Title: MSI4 (WD-40 repeat-containing protein MSI4), Arabidopsis thaliana

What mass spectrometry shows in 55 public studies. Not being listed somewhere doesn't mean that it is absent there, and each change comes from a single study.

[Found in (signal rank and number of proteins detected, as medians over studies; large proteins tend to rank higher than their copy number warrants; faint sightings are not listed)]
* mature pollen [no. 510 of 3700 (1 study)]
* embryo [no. 400 of 1900 (1 study)]
* seed [no. 910 of 4600 (2 studies, 420 to 1400)]
* dry seed [no. 720 of 2800 (1 study)]
* cell suspension culture [no. 1000 of 4800 (1 study)]
* leaf trichomes [no. 640 of 940 (1 study)]
* rosette [no. 960 of 2000 (2 studies, 950 to 960)]
* cultured cells [no. 1400 of 3500 (3 studies, 1100 to 1700)]
* leaf [no. 1500 of 3100 (7 studies, 1200 to 1800)]
* seedling [no. 1700 of 4000 (17 studies, middle half 1300 to 1900)]
* leaf epidermis (Arabidopsis thaliana with Fusarium graminearum) [no. 1700 of 3600 (1 study)]
* root [no. 2400 of 5700 (6 studies, 850 to 3700)]
* leaf epidermis [no. 2000 of 3700 (1 study)]
* whole plant [no. 2200 of 4600 (5 studies, 1500 to 3900)]
* shoot [no. 2200 of 4400 (5 studies, 900 to 4100)]

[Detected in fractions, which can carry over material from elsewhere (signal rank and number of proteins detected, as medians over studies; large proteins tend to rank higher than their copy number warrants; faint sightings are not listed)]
* leaf nuclei, nuclear extract [no. 130 of 1600 (1 study)]
* inflorescence, nuclei-enriched extract [no. 490 of 3200 (1 study)]
* leaf, cell wall [no. 680 of 2300 (1 study)]
* seed, polysomes [no. 1100 of 5300 (1 study)]
* seed, monosomes [no. 1600 of 6300 (1 study)]

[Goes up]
* leaves of 28-day-old Arabidopsis thaliana plants | pNHP2 line vs wild type | 1.6× (n=3)
* Arabidopsis thaliana Col-0 plants | carbon starvation vs control with carbon | 1.8× (n=4)

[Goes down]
* seedlings of Arabidopsis thaliana Col-0 | gun1-101 clpc1 double mutant (20 days) vs wild type (11 days) | 1.6× (n=3)

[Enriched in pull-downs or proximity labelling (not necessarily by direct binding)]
* anti-GFP pull-downs from nuclear extracts of induced inflorescences of Arabidopsis thaliana pSPL:SPL-GFP pAP1:AP1-GR ap1 cal plants at 9 days after induction vs nuclear extracts of induced inflorescences of Arabidopsis thaliana pSPL:SPL-GFP pAP1:AP1-GR ap1 cal plants at 9 days after induction | SPL-GFP anti-GFP pull-down vs input | 23× (n=4)
* anti-GFP pull-downs from nucleus-enriched extracts of 10-day-old Arabidopsis thaliana seedlings | ACINUS-VENUS-TurboID pull-down vs YFP-TurboID control pull-down | quantified only in ACINUS bait (n=3)
* GFP-trap pull-downs from nuclei of Arabidopsis thaliana shoot tissue | CHR4 pull-down vs YFP alone | 3.8× (n=3)